Bordetella pertussis BP1874 (Amidase)

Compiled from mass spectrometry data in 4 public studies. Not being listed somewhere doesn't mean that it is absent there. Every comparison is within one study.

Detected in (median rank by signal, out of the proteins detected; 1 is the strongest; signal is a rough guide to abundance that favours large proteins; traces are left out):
cultured cells | #670 of 1500 (4 studies, 600 to 850)

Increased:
JN1 rplN 5'-UTR mutant vs wild type [Bordetella pertussis Tohama I bacterial cells grown in Stainer-Scholte medium]: 1.6x (n=3)

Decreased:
hfq deletion vs wild type, both in iron-replete medium [Bordetella pertussis Tohama I cultured in Steiner-Scholte medium]: 2.3x (n=4)
iron-depleted vs iron-replete medium, wild type [Bordetella pertussis Tohama I cultured in Steiner-Scholte medium]: 4.1x (n=4)